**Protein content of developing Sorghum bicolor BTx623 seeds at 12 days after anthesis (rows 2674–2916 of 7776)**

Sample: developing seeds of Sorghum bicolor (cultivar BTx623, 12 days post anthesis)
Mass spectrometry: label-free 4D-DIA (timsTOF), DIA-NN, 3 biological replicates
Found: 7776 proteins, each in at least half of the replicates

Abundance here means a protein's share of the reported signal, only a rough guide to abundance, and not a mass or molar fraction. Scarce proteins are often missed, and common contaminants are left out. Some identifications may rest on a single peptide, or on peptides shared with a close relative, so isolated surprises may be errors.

symbol,protein,amount (ppm)
SORBI_3006G186700,H15 domain-containing protein,55
SORBI_3003G346700,C3H1-type domain-containing protein,55
SORBI_3006G175800,acyl-CoA hydrolase,55
SORBI_3006G264000,Vacuolar protein sorting-associated protein 41 homolog,55
SORBI_3004G335800,Large ribosomal subunit protein bL9c,55
SORBI_3002G029100,GYF domain-containing protein,55
SORBI_3004G064000,aldehyde oxygenase (deformylating),55
SORBI_3007G116600,Tyrosine-protein phosphatase domain-containing protein,55
SORBI_3004G117300,Endoplasmic reticulum transmembrane protein,55
SORBI_3001G009300,Derlin,55
SORBI_3003G361400,Nucleoporin NSP1-like C-terminal domain-containing protein,55
SORBI_3010G265400,Uncharacterized protein,55
SORBI_3007G035700,NADH:ubiquinone reductase (non-electrogenic),55
SORBI_3001G314200,Cyanobacterial aminoacyl-tRNA synthetase CAAD domain-containing protein,55
SORBI_3004G015400,4-coumarate--CoA ligase,55
SORBI_3009G120500,Conserved oligomeric Golgi complex subunit 5,55
SORBI_3001G060300,Hydroxyproline-rich glycoprotein family protein,55
SORBI_3009G101300,PX domain-containing protein,55
SORBI_3001G404800,Uncharacterized protein,55
SORBI_3001G355000,Co-chaperone protein p23,55
SORBI_3003G125400,Fe-S metabolism associated domain-containing protein,55
SORBI_3010G125200,Serine/threonine-protein phosphatase 4 regulatory subunit 2,55
SORBI_3005G156100,Long-chain-fatty-acid--CoA ligase,55
SORBI_3003G355400,NADP-dependent oxidoreductase domain-containing protein,55
SORBI_3002G042400,D-lactate dehydrogenase (cytochrome),54
SORBI_3004G212300,Uncharacterized protein,54
SORBI_3006G085601,Acyl-coenzyme A thioesterase 13,54
SORBI_3007G227000,GTP cyclohydrolase II,54
SORBI_3008G066100,NAD-dependent epimerase/dehydratase domain-containing protein,54
SORBI_3007G013500,Uncharacterized protein,54
SORBI_3001G391400,Small ribosomal subunit protein bS1c,54
SORBI_3005G196400,Knottins-like domain-containing protein,54
RS28,Arginine/serine-rich splicing factor RS28 transcript I,54
SORBI_3002G309600,Uncharacterized protein,54
SORBI_3004G254300,FAS1 domain-containing protein,54
SORBI_3004G287300,Uncharacterized protein,54
SORBI_3004G261600,Trafficking protein particle complex subunit 11 domain-containing protein,54
SORBI_3002G174900,cysteine desulfurase,54
SORBI_3007G051400,Transmembrane 9 superfamily member,54
SORBI_3001G132100,"Succinate dehydrogenase subunit 5, mitochondrial",54
SORBI_3001G118200,Protein CASP,54
SORBI_3010G188100,Charged multivesicular body protein 4b,54
SORBI_3001G424500,mannose-1-phosphate guanylyltransferase,54
SORBI_3007G171400,acid phosphatase,54
SORBI_3001G090100,non-specific serine/threonine protein kinase,54
SORBI_3003G337300,Protein kinase domain-containing protein,54
SORBI_3002G367200,NTF2 domain-containing protein,54
SORBI_3001G052300,Uncharacterized protein,54
SORBI_3006G122400,galactinol--sucrose galactosyltransferase,54
SORBI_3004G222000,Uncharacterized protein,54
SORBI_3004G237400,Cullin family profile domain-containing protein,54
SORBI_3010G051300,AB hydrolase-1 domain-containing protein,54
SORBI_3002G071400,rRNA biogenesis protein RRP5,54
SORBI_3006G186600,4-hydroxy-tetrahydrodipicolinate synthase,54
SORBI_3001G504900,Rieske domain-containing protein,54
SORBI_3001G543700,Palmitoyl-protein thioesterase 1,54
SORBI_3004G178100,Ketoreductase domain-containing protein,54
SORBI_3007G043600,Sm-like protein LSM2,54
SORBI_3003G008900,Uncharacterized protein,54
SORBI_3001G503500,E2 ubiquitin-conjugating enzyme,54
SORBI_3005G160500,prolycopene isomerase,54
SORBI_3003G115900,CTLH domain-containing protein,54
SORBI_3005G168800,DJ-1/PfpI domain-containing protein,53
SORBI_3006G237300,Fe2OG dioxygenase domain-containing protein,53
SORBI_3006G061100,CBS domain-containing protein,53
SORBI_3009G033700,non-specific serine/threonine protein kinase,53
SORBI_3001G174900,DEK-C domain-containing protein,53
SORBI_3001G067900,Adaptor AP-1 19 kDa protein,53
SORBI_3002G077100,Nudix hydrolase domain-containing protein,53
SORBI_3001G364600,ER membrane protein complex subunit 4,53
SORBI_3001G286600,Plastid lipid-associated protein/fibrillin conserved domain-containing protein,53
SORBI_3006G274800,Nudix hydrolase domain-containing protein,53
SORBI_3005G133900,"Succinate dehydrogenase assembly factor 2, mitochondrial",53
SORBI_3010G235000,NADH:ubiquinone reductase (non-electrogenic),53
SORBI_3001G403100,Laccase,53
SORBI_3001G211500,DNA ligase,53
SORBI_3006G129900,"Ribosome-recycling factor, chloroplastic",53
SORBI_3002G218500,phospholipid:diacylglycerol acyltransferase,53
SORBI_3006G046700,Vacuolar protein sorting-associated protein 11 homolog,53
SORBI_3003G163200,Chromatin-remodeling complex ATPase,53
SORBI_3009G148700,Amidophosphoribosyltransferase,53
SORBI_3003G064700,Uncharacterized protein,53
SORBI_3010G261600,MINDY deubiquitinase domain-containing protein,53
SORBI_3003G023800,Peptide N-acetyl-beta-D-glucosaminyl asparaginase amidase A N-terminal domain-containing protein,53
SORBI_3010G016400,Uncharacterized protein,53
SORBI_3009G041000,Sucrose-phosphatase,53
SORBI_3003G276400,alpha-amylase,53
SORBI_3006G270900,ACB domain-containing protein,53
SORBI_3010G178600,Coatomer subunit beta',53
SORBI_3009G229700,Photosystem I reaction center subunit VI,53
SORBI_3004G147800,peptidylprolyl isomerase,53
SORBI_3010G178800,Sugar phosphate transporter domain-containing protein,53
SORBI_3001G449900,Conserved oligomeric Golgi complex subunit 6,53
SORBI_3003G000900,X8 domain-containing protein,53
SORBI_3005G110000,Bifunctional inhibitor/plant lipid transfer protein/seed storage helical domain-containing protein,53
SORBI_3009G000400,Uncharacterized protein,53
SORBI_3002G153000,Gfo/Idh/MocA-like oxidoreductase N-terminal domain-containing protein,53
SORBI_3004G354400,DUF6817 domain-containing protein,53
SORBI_3002G199100,Peptidyl-prolyl cis-trans isomerase,53
SORBI_3002G052700,peptidylprolyl isomerase,53
SORBI_3002G242300,Caffeoyl-CoA O-methyltransferase,53
SORBI_3003G021500,EF-hand domain-containing protein,52
SORBI_3001G360200,t-SNARE coiled-coil homology domain-containing protein,52
SORBI_3002G256000,Enoyl reductase (ER) domain-containing protein,52
SORBI_3001G248900,Exocyst complex component,52
SORBI_3001G477900,Uncharacterized protein,52
SORBI_3004G028700,endo-polygalacturonase,52
SORBI_3010G024600,CAF17 C-terminal domain-containing protein,52
SORBI_3003G328200,PsbP C-terminal domain-containing protein,52
SORBI_3006G244700,"6,7-dimethyl-8-ribityllumazine synthase",52
SORBI_3001G231000,GS catalytic domain-containing protein,52
SORBI_3006G024500,CBS domain-containing protein,52
SORBI_3001G191200,Auxin-repressed protein,52
SORBI_3002G279500,Uncharacterized protein,52
SORBI_3003G021200,Uncharacterized protein,52
SORBI_3010G039200,Tryptophan synthase beta chain-like PALP domain-containing protein,52
SORBI_3003G182400,Cupin type-2 domain-containing protein,52
SORBI_3006G173600,Serine racemase,52
SORBI_3002G428800,E1 ubiquitin-activating enzyme,52
SORBI_3002G164200,Mediator of RNA polymerase II transcription subunit 25,52
SORBI_3005G084400,HTH La-type RNA-binding domain-containing protein,52
SORBI_3005G223300,Knottin scorpion toxin-like domain-containing protein,52
SORBI_3001G290600,Pyruvate kinase,52
SC31,Arginine/serine-rich splicing factor SC31 transcript I,52
SORBI_3010G132300,CDK5RAP3-like protein,52
SORBI_3010G101200,B12D protein,52
SORBI_3006G099900,Plantacyanin,52
SORBI_3003G122500,RRM domain-containing protein,52
SORBI_3004G317700,isoleucine--tRNA ligase,52
SORBI_3001G039900,K Homology domain-containing protein,52
SORBI_3002G348600,FYVE-type domain-containing protein,52
SORBI_3004G208500,Eukaryotic translation initiation factor 2A,52
SORBI_3005G220000,RNA helicase,52
SORBI_3001G321000,Fe2OG dioxygenase domain-containing protein,52
SORBI_3003G281200,ribose-phosphate diphosphokinase,52
SORBI_3001G000800,Uncharacterized protein,52
SORBI_3001G131400,Thioesterase domain-containing protein,52
SORBI_3001G179800,Uncharacterized protein,52
SORBI_3003G208300,Pentacotripeptide-repeat region of PRORP domain-containing protein,52
SORBI_3001G176700,CNNM transmembrane domain-containing protein,52
SORBI_3007G165701,C2 domain-containing protein,52
SORBI_3003G122100,"Geranylgeranyl diphosphate reductase, chloroplastic",52
SORBI_3005G086500,AP complex subunit sigma,52
SORBI_3008G009700,Raptor N-terminal CASPase-like domain-containing protein,51
SORBI_3001G444300,CTLH domain-containing protein,51
SORBI_3006G250300,Protein pelota homolog,51
SORBI_3007G100600,Phytocyanin domain-containing protein,51
SORBI_3001G231200,Uncharacterized protein,51
SORBI_3008G116100,shikimate dehydrogenase (NADP(+)),51
SORBI_3006G212900,Cell differentiation protein rcd1,51
SORBI_3008G001100,Uncharacterized protein,51
SORBI_3010G243200,C2H2-type domain-containing protein,51
SORBI_3007G106500,phosphoenolpyruvate carboxylase,51
SORBI_3001G303200,Flavin-containing monooxygenase,51
SORBI_3001G350400,Uncharacterized protein,51
SORBI_3009G123900,Ribosomal protein,51
SORBI_3001G294400,non-specific serine/threonine protein kinase,51
SORBI_3007G009700,Survival of motor neuron-related-splicing factor 30,51
SORBI_3008G056900,AAA+ ATPase domain-containing protein,51
SORBI_3004G266400,monodehydroascorbate reductase (NADH),51
SORBI_3008G043500,Late embryogenesis abundant protein LEA-2 subgroup domain-containing protein,51
SORBI_3003G264200,Serine/threonine-protein phosphatase,51
Sb0019s004400,DNA replication licensing factor MCM2,51
SORBI_3003G260900,Protein-lysine N-methyltransferase SORBI_3003G260900,51
SORBI_3002G277600,FAM50A/XAP5 C-terminal domain-containing protein,51
SORBI_3009G015700,ADF-H domain-containing protein,51
SORBI_3010G185600,Phospholipase D,51
SORBI_3001G278700,Inositol-tetrakisphosphate 1-kinase,51
SORBI_3009G250900,protein-serine/threonine phosphatase,51
SORBI_3001G123100,Uncharacterized protein,51
SORBI_3004G074900,PP2A regulatory subunit B'' EF-hand domain-containing protein,51
SORBI_3008G129600,Protein OS-9 homolog,51
SORBI_3004G255000,Peptidase A1 domain-containing protein,51
SORBI_3009G050500,Scaffold protein Nfu/NifU N-terminal domain-containing protein,51
SORBI_3001G379000,alanine--glyoxylate transaminase,51
SORBI_3004G174700,Transmembrane 9 superfamily member,51
SORBI_3002G092300,Probable cytosolic iron-sulfur protein assembly protein CIAO1 homolog,51
SORBI_3004G351400,Uncharacterized protein,51
SORBI_3001G483800,Tubulin--tyrosine ligase-like protein 12 SET-like domain-containing protein,51
rpl14,Large ribosomal subunit protein uL14c,51
SORBI_3002G405500,Ubiquitin carboxyl-terminal hydrolase,51
SORBI_3006G028300,Fe2OG dioxygenase domain-containing protein,51
SORBI_3006G254300,Uncharacterized protein,51
SORBI_3006G080900,Nicotinate phosphoribosyltransferase,51
SORBI_3004G091200,Histone deacetylase,51
SORBI_3001G088500,Uncharacterized protein,51
SORBI_3004G145500,Inositol polyphosphate-related phosphatase domain-containing protein,51
SORBI_3001G431000,ERAD-associated E3 ubiquitin-protein ligase component HRD3A,51
SORBI_3004G238200,ArsA/GET3 Anion-transporting ATPase-like domain-containing protein,51
SORBI_3009G068700,glutamine--tRNA ligase,51
SORBI_3004G344000,Haloacid dehalogenase-like hydrolase domain-containing protein,51
SORBI_3006G220500,(S)-2-hydroxy-acid oxidase,51
SORBI_3001G081400,Protein arginine N-methyltransferase 2,51
SORBI_3004G137500,SUN domain-containing protein,51
SORBI_3004G136300,SNARE-interacting protein KEULE,51
SORBI_3010G067500,Carboxypeptidase,51
SORBI_3002G138800,Peptidyl-prolyl cis-trans isomerase,50
SORBI_3004G155100,Uncharacterized protein,50
SORBI_3006G182200,Uncharacterized protein,50
SORBI_3005G106500,Ketoreductase domain-containing protein,50
SORBI_3005G213300,Retrovirus-related Pol polyprotein from transposon TNT 1-94-like beta-barrel domain-containing protein,50
Sb04g025390,tRNA (guanine(37)-N(1))-methyltransferase,50
SORBI_3004G087600,RRM domain-containing protein,50
SORBI_3008G132400,Complex 1 LYR protein domain-containing protein,50
SORBI_3006G065600,Uncharacterized protein,50
SORBI_3008G062300,"3'(2'),5'-bisphosphate nucleotidase",50
SORBI_3007G157000,Protein transport protein SEC23,50
SORBI_3006G070564,Cell wall invertase,50
SORBI_3010G134700,peptidylprolyl isomerase,50
SORBI_3009G012800,Mitochondrial import inner membrane translocase subunit,50
SORBI_3003G214600,Transcriptional corepressor LEUNIG,50
SORBI_3009G001900,Uncharacterized protein,50
SORBI_3001G359800,Glabrous enhancer-binding protein-like DBD domain-containing protein,50
SORBI_3009G040700,Serine/threonine-protein phosphatase,50
SORBI_3002G424100,Peptidylprolyl isomerase,50
SORBI_3006G203900,V-type proton ATPase subunit G,50
SORBI_3001G426100,phosphopyruvate hydratase,50
SORBI_3009G216000,MPN domain-containing protein,50
SORBI_3006G126300,Glucose-6-phosphate 1-dehydrogenase,50
SORBI_3004G258600,Protein-tyrosine-phosphatase IBR5,50
SORBI_3004G234500,Peptidase A1 domain-containing protein,50
SORBI_3006G083400,Thioredoxin domain-containing protein,50
SORBI_3003G122300,Uncharacterized protein,50
SORBI_3001G041400,INO80 complex subunit B-like conserved region domain-containing protein,50
SORBI_3001G330600,PRISE-like Rossmann-fold domain-containing protein,50
SORBI_3002G194100,Annexin,50
SORBI_3005G191700,RRM domain-containing protein,50
SORBI_3003G396000,RING-type domain-containing protein,50
SORBI_3006G274600,Exocyst subunit Exo70 family protein,50
SORBI_3007G011400,RING-type E3 ubiquitin transferase,50
SORBI_3007G200900,CREG-like beta-barrel domain-containing protein,50
SORBI_3003G270200,Dehydrin,50
SORBI_3008G174300,CP-type G domain-containing protein,50
SORBI_3006G082700,N-acetyltransferase domain-containing protein,50
SORBI_3009G114000,"4-hydroxy-7-methoxy-3-oxo-3,4-dihydro-2H-1,4-benzoxazin-2-yl glucosidebeta-D-glucosidase",50
SORBI_3008G034600,Protein FLX-like 3,50
SORBI_3006G034300,transketolase,50
SORBI_3004G131800,Sirohydrochlorin ferrochelatase,49
SORBI_3002G387300,Large ribosomal subunit protein mL54,49
SORBI_3003G306500,Uncharacterized protein,49
SORBI_3009G244900,Methyltransferase,49
SORBI_3006G267700,Fiber protein Fb34,49
SORBI_3003G132000,COP9 signalosome complex subunit 2,49